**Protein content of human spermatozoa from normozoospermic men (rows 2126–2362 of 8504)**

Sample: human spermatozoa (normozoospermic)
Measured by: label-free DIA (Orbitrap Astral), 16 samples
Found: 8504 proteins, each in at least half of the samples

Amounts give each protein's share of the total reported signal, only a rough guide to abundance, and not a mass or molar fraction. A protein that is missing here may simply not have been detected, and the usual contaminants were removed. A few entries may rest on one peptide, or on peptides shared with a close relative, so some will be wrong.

rank	gene_name	protein_id	protein_name	share (ppm)
2126	SVIP	Q8NHG7	Small VCP/p97-interacting protein	65
2127	ETFRF1	Q6IPR1	Electron transfer flavoprotein regulatory factor 1	65
2128	IQCF2	Q8IXL9	IQ domain-containing protein F2	65
2129	IFT27	Q9BW83	Intraflagellar transport protein 27 homolog	65
2130	SPATA31D1	Q6ZQQ2	Spermatogenesis-associated protein 31D1	65
2131	NCLN	Q969V3	BOS complex subunit NCLN	65
2132	SYNCRIP	O60506	Heterogeneous nuclear ribonucleoprotein Q	65
2133	RAB8B	Q92930	Ras-related protein Rab-8B	65
2134	COTL1	Q14019	Coactosin-like protein	65
2135	FAHD2B	Q6P2I3	Oxaloacetate tautomerase FAHD2B, mitochondrial	65
2136	GMPR	P36959	GMP reductase 1	65
2137	TSNAX	Q99598	Translin-associated protein X	65
2138	PCBP3	P57721	Poly(rC)-binding protein 3	64
2139	UAP1L1	Q3KQV9	UDP-N-acetylhexosamine pyrophosphorylase-like protein 1	64
2140	TPP1	O14773	Tripeptidyl-peptidase 1	64
2141	NDUFB6	O95139	NADH dehydrogenase [ubiquinone] 1 beta subcomplex subunit 6	64
2142	NAGA	P17050	Alpha-N-acetylgalactosaminidase	64
2143	SPPL2A	Q8TCT8	Signal peptide peptidase-like 2A	64
2144	ATG7	O95352	Ubiquitin-like modifier-activating enzyme ATG7	64
2145	DYNC2H1	Q8NCM8	Cytoplasmic dynein 2 heavy chain 1	64
2146	DDX4	Q9NQI0	Probable ATP-dependent RNA helicase DDX4	64
2147	BSCL2	Q96G97	Seipin	64
2148	PITPNA	Q00169	Phosphatidylinositol transfer protein alpha isoform	64
2149	FAM161A	Q3B820	Protein FAM161A	64
2150	ANKFY1	Q9P2R3	Rabankyrin-5	64
2151	USP40	Q9NVE5	Ubiquitin carboxyl-terminal hydrolase 40	64
2152	WFS1	O76024	Wolframin	64
2153	DIAPH1	O60610	Protein diaphanous homolog 1	64
2154	ANK3	Q12955	Ankyrin-3	64
2155	ARL4A	P40617	ADP-ribosylation factor-like protein 4A	64
2156	PBDC1	Q9BVG4	Protein PBDC1	64
2157	ABCD3	P28288	ATP-binding cassette sub-family D member 3	64
2158	FAM118B	Q9BPY3	Protein FAM118B	64
2159	TIMM44	O43615	Mitochondrial import inner membrane translocase subunit TIM44	63
2160	FOCAD	Q5VW36	Focadhesin	63
2161	MYO1B	O43795	Unconventional myosin-Ib	63
2162	ANKAR	Q7Z5J8	Ankyrin and armadillo repeat-containing protein	63
2163	RPS26	P62854	Small ribosomal subunit protein eS26	63
2164	CSTB	P04080	Cystatin-B	63
2165	SLC26A2	P50443	Sulfate transporter	63
2166	TXNDC5	Q8NBS9	Thioredoxin domain-containing protein 5	63
2167	SEC14L2	O76054	SEC14-like protein 2	63
2168	EPS15	P42566	Epidermal growth factor receptor substrate 15	63
2169	DYNC1LI2	O43237	Cytoplasmic dynein 1 light intermediate chain 2	63
2170	COPS7B	Q9H9Q2	COP9 signalosome complex subunit 7b	63
2171	UBA3	Q8TBC4	NEDD8-activating enzyme E1 catalytic subunit	63
2172	PPOX	P50336	Protoporphyrinogen oxidase	63
2173	RPL27	P61353	Large ribosomal subunit protein eL27	63
2174	PDCD4	Q53EL6	Programmed cell death protein 4	63
2175	PAIP1	Q9H074	Polyadenylate-binding protein-interacting protein 1	63
2176	CBR4	Q8N4T8	3-oxoacyl-[acyl-carrier-protein] reductase	63
2177	SLC25A21	Q9BQT8	Mitochondrial 2-oxodicarboxylate carrier	63
2178	SPATA31A1	Q5TZJ5	Spermatogenesis-associated protein 31A1	63
2179	C6orf89	Q6UWU4	Bombesin receptor-activated protein C6orf89	62
2180	LYPLA2	O95372	Acyl-protein thioesterase 2	62
2181	IMPACT	Q9P2X3	Protein IMPACT	62
2182	SPAG16	Q8N0X2	Sperm-associated antigen 16 protein	62
2183	MUC5B	Q9HC84	Mucin-5B	62
2184	ERLN	P0DI80	Endoregulin	62
2185	ZDHHC20	Q5W0Z9	Palmitoyltransferase ZDHHC20	62
2186	CCDC38	Q502W7	Coiled-coil domain-containing protein 38	62
2187	BRAF	P15056	Serine/threonine-protein kinase B-raf	62
2188	RPLP1	P05386	Large ribosomal subunit protein P1	62
2189	THEM6	Q8WUY1	Protein THEM6	62
2190	CIMIP3	X6R8D5	Ciliary microtubule inner protein 3	62
2191	UBL4B	Q8N7F7	Ubiquitin-like protein 4B	62
2192	NEU1	Q99519	Sialidase-1	62
2193	CIMIP1	Q9H1P6	Ciliary microtubule inner protein 1	62
2194	MOB2	Q70IA6	MOB kinase activator 2	62
2195	FSD1L	Q9BXM9	FSD1-like protein	61
2196	GSTA1	P08263	Glutathione S-transferase A1	61
2197	CDC5L	Q99459	Cell division cycle 5-like protein	61
2198	RNF139	Q8WU17	E3 ubiquitin-protein ligase RNF139	61
2199	MICOS13	Q5XKP0	MICOS complex subunit MIC13	61
2200	AHCYL2	Q96HN2	Adenosylhomocysteinase 3	61
2201	NUP85	Q9BW27	Nuclear pore complex protein Nup85	61
2202	PLBD1	Q6P4A8	Phospholipase B-like 1	61
2203	ALOX5AP	P20292	Arachidonate 5-lipoxygenase-activating protein	61
2204	BTD	P43251	Biotinidase	61
2205	ANTXRL	A6NF34	Anthrax toxin receptor-like	61
2206	SCO1	O75880	Protein SCO1 homolog, mitochondrial	61
2207	CYBB	P04839	NADPH oxidase 2	61
2208	GALC	P54803	Galactocerebrosidase	61
2209	BCAR1	P56945	Breast cancer anti-estrogen resistance protein 1	61
2210	GLA	P06280	Alpha-galactosidase A	61
2211	QNG1	Q5T6V5	Queuosine 5'-phosphate N-glycosylase/hydrolase	61
2212	MCTS1	Q9ULC4	Malignant T-cell-amplified sequence 1	61
2213	TWF2	Q6IBS0	Twinfilin-2	60
2214	EHD1	Q9H4M9	EH domain-containing protein 1	60
2215	SLC33A1	O00400	Acetyl-coenzyme A transporter 1	60
2216	IPO9	Q96P70	Importin-9	60
2217	STAT5B	P51692	Signal transducer and activator of transcription 5B	60
2218	SYT7	O43581	Synaptotagmin-7	60
2219	USE1	Q9NZ43	Vesicle transport protein USE1	60
2220	SFRP1	Q8N474	Secreted frizzled-related protein 1	60
2221	LMNB1	P20700	Lamin-B1	60
2222	DHCR7	Q9UBM7	7-dehydrocholesterol reductase	60
2223	THOP1	P52888	Thimet oligopeptidase	60
2224	EMC1	Q8N766	ER membrane protein complex subunit 1	60
2225	SRPRA	P08240	Signal recognition particle receptor subunit alpha	60
2226	UBE2V2	Q15819	Ubiquitin-conjugating enzyme E2 variant 2	60
2227	MYO5A	Q9Y4I1	Unconventional myosin-Va	60
2228	ACTR10	Q9NZ32	Actin-related protein 10	60
2229	C10orf53	Q8N6V4	UPF0728 protein C10orf53	60
2230	ATL1	Q8WXF7	Atlastin-1	60
2231	TWF1	Q12792	Twinfilin-1	60
2232	Q6ZUG5	Q6ZUG5	Uncharacterized protein FLJ43738	60
2233	STK33	Q9BYT3	Serine/threonine-protein kinase 33	60
2234	USP2	O75604	Ubiquitin carboxyl-terminal hydrolase 2	60
2235	RFT1	Q96AA3	Man(5)GlcNAc(2)-PP-dolichol translocation protein RFT1	60
2236	FAM221B	A6H8Z2	Protein FAM221B	59
2237	PPP2R5E	Q16537	Serine/threonine-protein phosphatase 2A 56 kDa regulatory subunit epsilon isoform	59
2238	MAP2K4	P45985	Dual specificity mitogen-activated protein kinase kinase 4	59
2239	BCAP29	Q9UHQ4	B-cell receptor-associated protein 29	59
2240	TNFAIP8L1	Q8WVP5	Tumor necrosis factor alpha-induced protein 8-like protein 1	59
2241	VAC14	Q08AM6	Protein VAC14 homolog	59
2242	AGR2	O95994	Anterior gradient protein 2 homolog	59
2243	MDK	P21741	Midkine	59
2244	UBTD2	Q8WUN7	Ubiquitin domain-containing protein 2	59
2245	CMAS	Q8NFW8	N-acylneuraminate cytidylyltransferase	59
2246	POFUT2	Q9Y2G5	GDP-fucose protein O-fucosyltransferase 2	59
2247	EXOC7	Q9UPT5	Exocyst complex component 7	59
2248	TTC22	Q5TAA0	Tetratricopeptide repeat protein 22	59
2249	UFL1	O94874	E3 UFM1-protein ligase 1	59
2250	EIF4E	P06730	Eukaryotic translation initiation factor 4E	59
2251	EFL1	Q7Z2Z2	Elongation factor-like GTPase 1	59
2252	MOSPD3	O75425	Motile sperm domain-containing protein 3	59
2253	ASL	P04424	Argininosuccinate lyase	59
2254	SGTA	O43765	Small glutamine-rich tetratricopeptide repeat-containing protein alpha	59
2255	RAB10	P61026	Ras-related protein Rab-10	59
2256	RPL10L	Q96L21	Ribosomal protein uL16-like	59
2257	PRL	P01236	Prolactin	59
2258	DAP3	P51398	Small ribosomal subunit protein mS29	59
2259	C1orf185	Q5T7R7	Uncharacterized protein C1orf185	59
2260	SPATA7	Q9P0W8	Spermatogenesis-associated protein 7	58
2261	MOB4	Q9Y3A3	MOB-like protein phocein	58
2262	IFT57	Q9NWB7	Intraflagellar transport protein 57 homolog	58
2263	RPS15	P62841	Small ribosomal subunit protein uS19	58
2264	AP3D1	O14617	AP-3 complex subunit delta-1	58
2265	CAPN2	P17655	Calpain-2 catalytic subunit	58
2266	H1-2	P16403	Histone H1.2	58
2267	DPEP2	Q9H4A9	Dipeptidase 2	58
2268	AFG1L	Q8WV93	AFG1-like ATPase	58
2269	PIKFYVE	Q9Y2I7	1-phosphatidylinositol 3-phosphate 5-kinase	58
2270	STK11	Q15831	Serine/threonine-protein kinase STK11	58
2271	CCDC183	Q5T5S1	Coiled-coil domain-containing protein 183	58
2272	NPR3	P17342	Atrial natriuretic peptide receptor 3	58
2273	ACP6	Q9NPH0	Lysophosphatidic acid phosphatase type 6	58
2274	LRPPRC	P42704	Leucine-rich PPR motif-containing protein, mitochondrial	58
2275	MYO1E	Q12965	Unconventional myosin-Ie	58
2276	SPTAN1	Q13813	Spectrin alpha chain, non-erythrocytic 1	58
2277	NDUFA12	Q9UI09	NADH dehydrogenase [ubiquinone] 1 alpha subcomplex subunit 12	58
2278	SPMIP11	A0A1B0GTD5	Sperm microtubule inner protein 11	58
2279	FAM3B	P58499	Protein FAM3B	58
2280	STEAP4	Q687X5	Metalloreductase STEAP4	58
2281	NUBP1	P53384	Cytosolic Fe-S cluster assembly factor NUBP1	58
2282	EXOC4	Q96A65	Exocyst complex component 4	58
2283	BBS5	Q8N3I7	BBSome complex member BBS5	58
2284	ATP2A3	Q93084	Sarcoplasmic/endoplasmic reticulum calcium ATPase 3	58
2285	MUC2	Q02817	Mucin-2	58
2286	RIN3	Q8TB24	Ras and Rab interactor 3	58
2287	TUBA1C	Q9BQE3	Tubulin alpha-1C chain	58
2288	MMAA	Q8IVH4	Methylmalonic aciduria type A protein, mitochondrial	58
2289	LRRC52	Q8N7C0	Leucine-rich repeat-containing protein 52	58
2290	NAALAD2	Q9Y3Q0	N-acetylated-alpha-linked acidic dipeptidase 2	58
2291	ZG16B	Q96DA0	Pancreatic adenocarcinoma up-regulated factor	58
2292	RHOT1	Q8IXI2	Mitochondrial Rho GTPase 1	57
2293	CHMP2B	Q9UQN3	Charged multivesicular body protein 2b	57
2294	GPR89A/GPR89B	B7ZAQ6	Golgi pH regulator A	57
2295	MSRA	Q9UJ68	Mitochondrial peptide methionine sulfoxide reductase	57
2296	NLRX1	Q86UT6	NLR family member X1	57
2297	OGFR	Q9NZT2	Opioid growth factor receptor	57
2298	DYNC1I2	Q13409	Cytoplasmic dynein 1 intermediate chain 2	57
2299	STK24	Q9Y6E0	Serine/threonine-protein kinase 24	57
2300	TRIM5	Q9C035	Tripartite motif-containing protein 5	57
2301	ABHD11	Q8NFV4	sn-1-specific diacylglycerol lipase ABHD11	57
2302	LRRC57	Q8N9N7	Leucine-rich repeat-containing protein 57	57
2303	TYMP	P19971	Thymidine phosphorylase	57
2304	COG6	Q9Y2V7	Conserved oligomeric Golgi complex subunit 6	57
2305	AP1M2	Q9Y6Q5	AP-1 complex subunit mu-2	57
2306	CDK5	Q00535	Cyclin-dependent kinase 5	57
2307	TRAPPC1	Q9Y5R8	Trafficking protein particle complex subunit 1	57
2308	ATP6V1D	Q9Y5K8	V-type proton ATPase subunit D	57
2309	SAFB2	Q14151	Scaffold attachment factor B2	57
2310	TLE4	Q04727	Transducin-like enhancer protein 4	57
2311	CATSPERZ	Q9NTU4	Cation channel sperm-associated auxiliary subunit zeta	57
2312	CSDE1	O75534	Cold shock domain-containing protein E1	57
2313	MAGT1	Q9H0U3	Dolichyl-diphosphooligosaccharide--protein glycosyltransferase subunit MAGT1	57
2314	SLC37A4	O43826	Glucose-6-phosphate exchanger SLC37A4	57
2315	HSPG2	P98160	Basement membrane-specific heparan sulfate proteoglycan core protein	57
2316	KIF13B	Q9NQT8	Kinesin-like protein KIF13B	57
2317	FBP1	P09467	Fructose-1,6-bisphosphatase 1	57
2318	GLB1	P16278	Beta-galactosidase	57
2319	CFAP69	A5D8W1	Cilia- and flagella-associated protein 69	56
2320	SPTBN1	Q01082	Spectrin beta chain, non-erythrocytic 1	56
2321	GSTM1	P09488	Glutathione S-transferase Mu 1	56
2322	PHKA2	P46019	Phosphorylase b kinase regulatory subunit alpha, liver isoform	56
2323	ATXN3	P54252	Ataxin-3	56
2324	TPM4	P67936	Tropomyosin alpha-4 chain	56
2325	RANGAP1	P46060	Ran GTPase-activating protein 1	56
2326	CTPS2	Q9NRF8	CTP synthase 2	56
2327	CIMAP3	Q8TCI5	Ciliary microtubule-associated protein 3	56
2328	MCCC1	Q96RQ3	Methylcrotonoyl-CoA carboxylase subunit alpha, mitochondrial	56
2329	C10orf67	Q8IYJ2	Uncharacterized protein C10orf67, mitochondrial	56
2330	LSM3	P62310	U6 snRNA-associated Sm-like protein LSm3	56
2331	OVCA2	Q8WZ82	Esterase OVCA2	56
2332	CNEP1R1	Q8N9A8	Nuclear envelope phosphatase-regulatory subunit 1	56
2333	GPAA1	O43292	GPI-anchor transamidase component GPAA1	56
2334	GNA11	P29992	Guanine nucleotide-binding protein subunit alpha-11	56
2335	MON2	Q7Z3U7	Protein MON2 homolog	56
2336	PEX11G	Q96HA9	Peroxisomal membrane protein 11C	56
2337	RTCB	Q9Y3I0	RNA-splicing ligase RtcB homolog	56
2338	DPYSL5	Q9BPU6	Dihydropyrimidinase-related protein 5	56
2339	TOLLIP	Q9H0E2	Toll-interacting protein	56
2340	HNRNPC	P07910	Heterogeneous nuclear ribonucleoproteins C1/C2	56
2341	EIF3G	O75821	Eukaryotic translation initiation factor 3 subunit G	56
2342	TTC21B	Q7Z4L5	Tetratricopeptide repeat protein 21B	56
2343	OCIAD1	Q9NX40	OCIA domain-containing protein 1	56
2344	ERAP1	Q9NZ08	Endoplasmic reticulum aminopeptidase 1	56
2345	PIP5K1A	Q99755	Phosphatidylinositol 4-phosphate 5-kinase type-1 alpha	56
2346	THUMPD3	Q9BV44	tRNA (guanine(6)-N(2))-methyltransferase THUMP3	56
2347	USP47	Q96K76	Ubiquitin carboxyl-terminal hydrolase 47	55
2348	DDHD1	Q8NEL9	Phospholipase DDHD1	55
2349	GSS	P48637	Glutathione synthetase	55
2350	IGBP1	P78318	Immunoglobulin-binding protein 1	55
2351	COPS2	P61201	COP9 signalosome complex subunit 2	55
2352	PEX3	P56589	Peroxisomal biogenesis factor 3	55
2353	ZMYND10	O75800	Zinc finger MYND domain-containing protein 10	55
2354	ANKRD45	Q5TZF3	Ankyrin repeat domain-containing protein 45	55
2355	MICAL1	Q8TDZ2	[F-actin]-monooxygenase MICAL1	55
2356	DHRS1	Q96LJ7	Dehydrogenase/reductase SDR family member 1	55
2357	SPMIP10	Q6ZNM6	Sperm-associated microtubule inner protein 10	55
2358	SNX1	Q13596	Sorting nexin-1	55
2359	RCAN3	Q9UKA8	Calcipressin-3	55
2360	SRM	P19623	Spermidine synthase	55
2361	CIAO2B	Q9Y3D0	Cytosolic iron-sulfur assembly component 2B	55
2362	SMPD2	O60906	Sphingomyelin phosphodiesterase 2	55